# Protein content of uninfected Aedes aegypti Aag-2 mosquito cells [1-236 of 1418]

Aag-2 is a cell line derived from Aedes aegypti embryos, widely used to model how the mosquito vector responds to arboviruses. These cells were grown in Schneider's medium with fetal bovine serum and harvested without virus exposure, as the baseline for a Chikungunya virus infection time course. Whole-cell lysates were digested with trypsin and measured by label-free mass spectrometry.

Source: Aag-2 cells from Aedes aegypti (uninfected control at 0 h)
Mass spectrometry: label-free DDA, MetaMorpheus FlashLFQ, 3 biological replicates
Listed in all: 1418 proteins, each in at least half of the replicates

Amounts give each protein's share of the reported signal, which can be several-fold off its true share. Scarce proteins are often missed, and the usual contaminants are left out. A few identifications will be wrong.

110678205 (Histone H4) [A0A6I8U2Q5]: 3.9%; AaeL_AAEL003687 (Histone H2A) [Q17ER8]: 1.8%; 5573673 (PKS_ER domain-containing protein) [A0A6I8TU49]: 1.2%; 5575278 (Glutathione transferase) [A0A6I8TKK8]: 1.1%; 5578927 (Nucleoplasmin core domain-containing protein) [Q0IG01]: 1%; 110678246 (Histone H2B) [A0A6I8TQE6]: 0.88%; 5576170 (Nucleoside diphosphate kinase) [Q16MB4]: 0.85%; TPx (2-Cys thioredoxin peroxidase) [Q8WSF6]: 0.83%; 2.36874e+07 (Glyceraldehyde-3-phosphate dehydrogenase) [J9HYM2]: 0.8%; 5568881 (Tumor protein D54) [A0A6I8TDS3]: 0.76%; 2.368754e+07 (RRM domain-containing protein) [A0A1S4G5W3]: 0.71%; 5575706 (L-lactate dehydrogenase) [Q16ND1]: 0.69%; A0A0N8ES04 (Ribosomal protein L15): 0.66%; 5575238 (Heat shock protein 83) [A0A1S4FUH2]: 0.65%; 5572644 (AAEL001872-PA) [Q1HR57]: 0.64%; 14-3-3zeta (14-3-3 protein zeta) [Q1HR36]: 0.61%; 1.106787e+08 (Heat shock cognate 70) [Q1HQZ5]: 0.58%; 5567031 (Fructose-bisphosphate aldolase) [Q178U8]: 0.58%; 5566652 (Kinesin light chain) [Q16LZ3]: 0.56%, found in 2 of 3; 5578090 (Lamin) [A0A6I8T7Y3]: 0.56%; 5568503 (Transgelin) [Q1HR19]: 0.53%; PGK (Phosphoglycerate kinase) [Q8WQL0]: 0.53%; 5577999 (ATP synthase subunit beta) [A0A1S4F4H1]: 0.51%.
5570243 (40S ribosomal protein S3) [Q4F6X0]: 0.5%; 5580259 (60S ribosomal protein L7) [Q1HR81]: 0.5%; 5576245 (Tubulin beta chain) [A0A1S4F2Y4]: 0.48%; 1.106768e+08 (60S ribosomal protein L10) [Q1HRT6]: 0.47%; 23687839 (CCHC-type domain-containing protein) [J9HTV7]: 0.46%; 5575914 (ATP synthase subunit alpha) [Q1HRQ7]: 0.43%; 5571664 (2-phospho-D-glycerate hydro-lyase) [A0A6I8U719]: 0.43%; AaeL_AAEL004500 (AAEL004500-PA) [Q0IFN2]: 0.42%; 5567848 (60S ribosomal protein L8) [Q1HR32]: 0.42%; 23687901 (K Homology domain-containing protein) [J9HJK5]: 0.41%; 5568465 (40S ribosomal protein S28) [Q1HR28]: 0.41%; RpL5 (Large ribosomal subunit protein uL18) [Q1HQU2]: 0.41%; RpS11 (40S ribosomal protein S11) [Q9GSB1]: 0.39%; 5565266 (RRM domain-containing protein) [Q0IFK9]: 0.38%; 5572284 (40S ribosomal protein S9) [Q1HRP3]: 0.38%; Moe (Moesin/ezrin/radixin homolog 1) [Q170J7]: 0.38%; 5566079 (Small ubiquitin-related modifier) [Q16EQ3]: 0.38%; 5577723 (RNA helicase) [Q1HR82]: 0.37%; 5564713 (60S acidic ribosomal protein P2) [Q1HRM9]: 0.36%; 5563554 (Peroxisome assembly factor-2 (peroxisomal-type ATPase 1)) [A0A6I8T2V8]: 0.36%; RpS14 (Small ribosomal subunit protein uS11) [Q1HR24]: 0.35%; eIF3-S10 (Eukaryotic translation initiation factor 3 subunit A) [Q173M7]: 0.35%; 5574648 (Elongation factor 1-gamma) [Q16QH0]: 0.35%.
5573827 (40S ribosomal protein S19) [Q1HRR8]: 0.35%; 2.368752e+07 (Elongation factor 1-alpha) [Q1HR88]: 0.35%; RpL17 (Large ribosomal subunit protein uL22) [Q1HR65]: 0.34%; AaeL_AAEL011447 (60S ribosomal protein L14) [Q16Q18]: 0.34%; 110680223 (Heat shock cognate 70) [Q1HR69]: 0.34%; 5574976 (Protein disulfide isomerase) [A0A1S4F1W0]: 0.34%; 5572365 (40S ribosomal protein S18) [Q1HRL8]: 0.34%; 5571596 (Arginine kinase) [A0A6I8THM1]: 0.33%; 5580166 (Triosephosphate isomerase) [Q17HW3]: 0.32%; 5574404 (14-3-3 protein sigma, gamma, zeta, beta/alpha) [Q16QZ7]: 0.32%; A0A0N8ESA5 (40S ribosomal protein S26): 0.32%; 5579795 (Actin depolymerizing factor) [Q1HQF5]: 0.32%; 5570139 (40S ribosomal protein S8) [Q1HRQ9]: 0.32%; 110677764 (60S ribosomal protein L13a) [Q1HR63]: 0.3%; 5578926 (Acetyl-CoA deacylase) [Q0IG02]: 0.29%; 5572725 (60S ribosomal protein L4) [Q1HQJ0]: 0.29%; 5565544 (ADP/ATP translocase) [Q1HRU0]: 0.29%; 110678949 (Ribosomal protein L3) [Q1HR77]: 0.29%; 5573545 (Vesicle-fusing ATPase) [Q16SH1]: 0.28%; 5574458 (Uncharacterized protein) [Q16QU2]: 0.28%; 5578382 (Uncharacterized protein) [Q16IH8]: 0.27%; Q5D0W4 (40S ribosomal protein S6): 0.27%; 5578794 (Uncharacterized protein) [Q17EQ5]: 0.26%.
A0A0P6K157 (Putative alpha crystallin): 0.26%; 5578313 (40S ribosomal protein S5) [Q1HRT9]: 0.26%; PCNA (Proliferating cell nuclear antigen) [Q4PKD7]: 0.26%; 5579919 (60S ribosomal protein L18a) [Q174U3]: 0.26%; 5566772 (60S ribosomal protein L35) [Q1HRM8]: 0.26%; 5573851 (Thioredoxin) [Q963B4]: 0.25%; 5565441 (Protein disulfide-isomerase) [Q1HR78]: 0.25%; 110679868 (Putative 52k active chromatin boundary protein) [A0A0P6IYK3]: 0.25%; 5569529 (60S ribosomal protein L9) [Q1HR72]: 0.24%; AaeL_AAEL005722 (60S ribosomal protein L7a) [Q0IFE0]: 0.24%; RpL18 (Large ribosomal subunit protein eL18) [Q1HR62]: 0.24%; AaeL_AAEL000068 (40S ribosomal protein S25) [Q0C781]: 0.24%; Tctp (Translationally-controlled tumor protein homolog) [Q1HR79]: 0.24%; 1.106794e+08 (Uncharacterized protein) [A0A6I8U652]: 0.23%; 5577568 (Peptidyl-prolyl cis-trans isomerase) [Q1HRP6]: 0.23%; 5573217 (40S ribosomal protein S12) [Q1HRM3]: 0.23%; 5567491 (Uncharacterized protein) [Q17MM5]: 0.23%; 5575450 (60S ribosomal protein L36) [Q17HK5]: 0.23%; 5575813 (Glutathione peroxidase) [A0A6I8TLS5]: 0.23%; 5570108 (40S ribosomal protein SA) [A0A6I8TLV1]: 0.22%; 5564509 (ATP-citrate synthase) [A0A6I8T6Z9]: 0.22%; 5567495 (Clathrin light chain) [A0A6I8T482]: 0.22%; 5571564 (40S ribosomal protein S15/S22) [Q1HRQ6]: 0.22%.
5563686 (40S ribosomal protein S21) [Q1HR25]: 0.21%; 5572582 (Proteasome subunit alpha type) [Q16UH5]: 0.21%; 5572601 (Lethal giant larva homologue) [A0A1S4FP71]: 0.21%; 5567037 (Malic enzyme) [A0A1S4FBJ4]: 0.21%; 5568814 (3-oxoacyl-[acyl-carrier-protein] reductase) [A0A1S4EY19]: 0.21%; 5572090 (40S ribosomal protein S7) [Q0IEM1]: 0.21%; 110676232 (40S ribosomal protein S4) [Q1HRS6]: 0.2%; 5577034 (60S ribosomal protein L11) [Q16KL2]: 0.2%; 5575995 (Tropomyosin invertebrate) [A0A1S4F2P0]: 0.2%; 5580262 (DNA topoisomerase 2) [A0A1S4G770]: 0.2%; 5577996 (60S ribosomal protein L32) [Q1HR34]: 0.2%; 5576744 (Ribosomal protein L19) [Q1HR74]: 0.2%; 5569531 (60S ribosomal protein L21) [Q1HRN4]: 0.2%; 5580329 (Small ribosomal subunit protein RACK1) [Q1HRQ2]: 0.2%; 5566298 (Isocitrate dehydrogenase) [Q1HQW5]: 0.2%; 5567070 (60S ribosomal protein L26) [Q178R6]: 0.19%; 5566470 (Annexin) [A0A1S4FAR7]: 0.19%; 110680475 (40S ribosomal protein S20) [Q1HRS9]: 0.19%; 5568211 (Tubulin alpha chain) [Q1HR53]: 0.19%; AaeL_AAEL008166 (Malate dehydrogenase) [Q16ZI5]: 0.19%; RpL31 (Large ribosomal subunit protein eL31) [Q9GN74]: 0.19%; 5576054 (Prohibitin) [A0A6I8TPE2]: 0.19%; 5569534 (Reticulocalbin-3) [Q0IEY6]: 0.19%.
5570134 (Procollagen-lysine 5-dioxygenase) [A0A1S4FIM3]: 0.19%; 5571153 (Uncharacterized protein) [Q16XK1]: 0.18%; RpL23-A (Large ribosomal subunit protein uL14) [Q9GNE2]: 0.17%; 5566236 (Ubiquinol-cytochrome c reductase complex core protein) [A0A6I8TBV7]: 0.17%; 5568453 (Putative igf-ii mrna-binding protein imp) [A0A0P6IX28]: 0.17%; 5568292 (Oxoglutarate dehydrogenase (succinyl-transferring)) [A0A6I8TD24]: 0.17%; AAEL005901 (Small ribosomal subunit protein eS1) [Q1HRR3]: 0.17%; 5569183 (EF-hand domain-containing protein) [Q172D1]: 0.17%; AaeL_AAEL000758 (E1 ubiquitin-activating enzyme) [Q17N86]: 0.17%; AaeL_AAEL013676 (26S proteasome regulatory subunit 8) [Q16FL0]: 0.17%; 5564549 (Poly(A) RNA polymerase mitochondrial-like central palm domain-containing protein) [Q17D57]: 0.17%; 5580021 (RRM domain-containing protein) [A0A6I8TC94]: 0.17%; 5572308 (Beta lactamase domain) [A0A6R5HL31]: 0.16%; 2.368762e+07 (Transmembrane 9 superfamily member) [J9HZW5]: 0.16%; 5579525 (60S ribosomal protein L12) [Q1HRI6]: 0.16%; 5570432 (60S ribosomal protein L24) [Q1HR85]: 0.16%; 5568521 (Dihydrolipoyl dehydrogenase) [A0A1S4FF23]: 0.16%; 5578459 (T-complex protein 1 subunit eta) [Q17P27]: 0.16%; 5574387 (B30.2/SPRY domain-containing protein) [A0A6I8TWN0]: 0.16%; 5565962 (60S ribosomal protein L30) [Q1HR35]: 0.15%; 5571208 (Xaa-pro dipeptidase pepd/pepq(e.coli)) [A0A1S4FKR6]: 0.15%; 5577042 (DRBM domain-containing protein) [A0A6I8TMD6]: 0.15%; 5573319 (Uncharacterized protein) [A0A6I8TCY9]: 0.15%.
5575632 (Uncharacterized protein) [Q16NI7]: 0.15%, found in 2 of 3; 5572840 (T-complex protein 1 subunit gamma) [Q16U15]: 0.15%; 5570505 (Myosin heavy chain, nonmuscle or smooth muscle) [A0A1S4EYP3]: 0.15%; 5573863 (Lysosome-associated membrane glycoprotein 5) [Q16RY7]: 0.15%; 5566843 (60S ribosomal protein L35a) [Q17N60]: 0.15%; 5576841 (Heat shock protein 83) [Q16KZ2]: 0.15%; 5572968 (40S ribosomal protein S2) [Q1HRV1]: 0.15%; 5577709 (Lethal(2)essential for life protein, l2efl) [A0A1S4FZ89]: 0.15%; 5572836 (Protein disulfide-isomerase) [Q1HQU9]: 0.15%; AAEL000109 (Enolase-phosphatase E1) [Q17Q32]: 0.15%; 5580239 (Calmodulin) [Q1HQX3]: 0.15%; AaeL_AAEL010248 (AAEL010248-PA) [Q16TF1]: 0.15%; 5568355 (Glutathione S-transferase (GSTD1)) [A0A1S4EXN6]: 0.14%; 5567290 (Uncharacterized protein) [Q178C4]: 0.14%; AaeL_AAEL005097 (Large ribosomal subunit protein eL13) [Q17B41]: 0.14%; AaeL_AAEL013675 (Eukaryotic translation initiation factor 2 subunit 1) [Q16IG9]: 0.14%; 1.10677e+08 (Coatomer subunit gamma) [A0A6I8U583]: 0.14%; 5572254 (Pyruvate carboxylase) [A0A6I8TI71]: 0.14%; 5573644 (SUMO-activating enzyme subunit) [A0A6I8TJY4]: 0.14%; 5576653 (40S ribosomal protein S23) [Q1HRM5]: 0.14%; 110676045 (40S ribosomal protein S27) [Q1HR58]: 0.14%; 5565629 (Pyruvate kinase) [Q16F38]: 0.14%; 5579810 (RRM domain-containing protein) [Q179S9]: 0.14%.
5570318 (RNA-binding protein musashi/mRNA cleavage and polyadenylation factor I complex subunit HRP1) [Q1HR40]: 0.14%; 5579472 (CCT-beta) [A0A1S4FHA0]: 0.14%; AaeL_AAEL005056 (Electron transfer flavoprotein subunit beta) [Q17B68]: 0.14%; AaeL_AAEL007392 (AAEL007392-PA) [Q172F6]: 0.14%; 2.368774e+07 (Uncharacterized protein) [A0A6I8TQ71]: 0.14%; 5572967 (Uncharacterized protein) [Q16TN4]: 0.14%; 5576532 (Aspartate aminotransferase) [Q16LN3]: 0.13%; 5570244 (60S ribosomal protein L6) [Q16ZH3]: 0.13%; 5567383 (Proteasome subunit alpha type) [Q177R1]: 0.13%; AaeL_AAEL014556 (Parahox neighbor) [Q16ER5]: 0.13%; 1.106809e+08 (40S ribosomal protein S17) [Q52UT2]: 0.13%; RpS16 (Small ribosomal subunit protein uS9) [P62251]: 0.13%; 5568526 (Uncharacterized protein) [Q174C6]: 0.13%; 5576082 (Peptidase M24 domain-containing protein) [Q16MG5]: 0.13%; 23687936 (Large ribosomal subunit protein uL23 N-terminal domain-containing protein) [J9HFM9]: 0.13%; 5573211 (Polyadenylate-binding protein) [Q1HR66]: 0.12%; 5565051 (26S protease regulatory subunit S10b) [Q1HQM1]: 0.12%; 5567996 (Proteasome subunit beta) [Q176C3]: 0.12%; 5577478 (Ribosomal protein) [Q1HRJ3]: 0.12%; 5574682 (Epoxide hydrolase) [Q16QD6]: 0.12%; 5570648 (Cystathionine beta-synthase) [Q16YQ8]: 0.12%; 5568675 (Procollagen-proline 4-dioxygenase) [A0A6I8TDZ7]: 0.12%; 5565549 (RNA helicase) [A0A6I8TAB4]: 0.12%.
5578748 (RRM domain-containing protein) [Q17EV4]: 0.12%; 5567329 (Fatty acid-binding protein, muscle) [Q177Y4]: 0.12%; 5571937 (Uncharacterized protein) [Q16VV9]: 0.12%; 23687450 (Uncharacterized protein) [J9HGY8]: 0.12%; 5569582 (60S ribosomal protein L22) [Q1HRP2]: 0.12%; 5570335 (CSD domain-containing protein) [A0A6I8TVN6]: 0.12%; 5567839 (Calreticulin) [A0A1S4EXL5]: 0.11%; 5565832 (Uncharacterized protein) [Q17BB3]: 0.11%, found in 2 of 3; 5567423 (Phosphoglycerate mutase) [Q177P3]: 0.11%; 5574977 (ATP synthase delta chain, mitochondrial) [A0A1S4F1X8]: 0.11%; 5564768 (transketolase) [Q17CT0]: 0.11%; AaeL_AAEL011746 (Succinate--CoA ligase) [Q16P82]: 0.11%; 5571747 (Inosine-5'-monophosphate dehydrogenase) [Q16WB3]: 0.11%; 5567447 (Gelsolin precursor) [A0A1S4FCS4]: 0.11%; eIF3-S4-1 (Eukaryotic translation initiation factor 3 subunit G) [Q1HQN4]: 0.11%; 5575032 (Heat shock protein 60) [Q16PM9]: 0.11%; A0A0P6IWX5 (Adipocyte plasma membrane-associated protein): 0.11%; 5566901 (Fumarylacetoacetase-like C-terminal domain-containing protein) [Q17N03]: 0.11%; 5580030 (40S ribosomal protein S30) [Q0IEK2]: 0.11%; AaeL_AAEL005407 (Annexin) [Q17A47]: 0.11%; 5576918 (Predicted acetyltransferase) [Q1HR96]: 0.11%; 5565927 (Uncharacterized protein) [Q17B74]: 0.11%; 40sRpS13 (40S ribosomal protein S13) [Q5QC94]: 0.11%.
5566474 (2-hydroxyacid dehydrogenase) [A0A6I8TAY8]: 0.11%; 5571854 (Prohibitin) [Q1HR13]: 0.11%; 5573974 (60S acidic ribosomal protein P0) [Q1HR99]: 0.11%; AaeL_AAEL010467 (AAEL010467-PA) [Q16SW8]: 0.11%; 5577552 (Glyco_hydro_19_cat domain-containing protein) [A0A1S4FYZ8]: 0.11%; 5568714 (K Homology domain-containing protein) [Q173N8]: 0.11%; 5575571 (Uncharacterized protein) [Q17HJ3]: 0.11%; 5563787 (Uncharacterized protein) [A0A1S4F616]: 0.11%; 5565652 (Uncharacterized protein) [Q17BP4]: 0.11%; 5563786 (60S ribosomal protein L44) [Q1HRN0]: 0.11%; 5570070 (Uncharacterized protein) [Q17LJ1]: 0.11%; 5570333 (Coronin) [Q17LF4]: 0.11%; B1t (Tubulin beta chain) [Q0PHP0]: 0.11%; 5565050 (Coatomer subunit beta) [Q17CI5]: 0.1%; 5564517 (Component 3 of promoter of RISC) [Q16YK8]: 0.1%; 5564871 (AP-2 complex subunit alpha) [Q17CP2]: 0.1%; 5573413 (40S ribosomal protein S10) [Q1HR41]: 0.1%; 5566099 (Spectrin) [A0A6I8TQK0]: 0.1%; 5564161 (Stress-induced-phosphoprotein 1) [Q17DL1]: 0.1%; AaeL_AAEL011197 (AAEL011197-PA) [Q16QR7]: 0.1%; AaeL_AAEL008658 (AAEL008658-PA) [Q16Y63]: 0.1%; 5571282 (Uncharacterized protein) [Q17KT6]: 0.1%; AaeL_AAEL007297 (26S proteasome regulatory subunit 6B) [Q172T1]: 0.1%.
5578900 (3-hydroxyisobutyrate dehydrogenase) [Q16HU0]: 0.1%; 5564124 (NADP-dependent oxidoreductase domain-containing protein) [Q17DN2]: 0.1%; AaeL_AAEL014101 (Pyrroline-5-carboxylate reductase) [Q16H96]: 0.098%; 5578941 (Methionine aminopeptidase) [Q0IFY6]: 0.098%; 5573778 (Staphylococcal nuclease domain-containing protein) [Q17PM3]: 0.098%; 5576838 (Replication protein A subunit) [A0A1S4FXA4]: 0.098%.

Core histones lead the list, with histone H4 far ahead of everything else. Glycolytic enzymes (glyceraldehyde-3-phosphate dehydrogenase, L-lactate dehydrogenase, fructose-bisphosphate aldolase, phosphoglycerate kinase, enolase), many cytosolic ribosomal proteins, and the chaperones Hsp83 and heat shock cognate 70 also rank highly, as expected for a proliferating insect cell line. Many mosquito proteins carry only domain-based or gene-model names, reflecting incomplete annotation of the Aedes genome.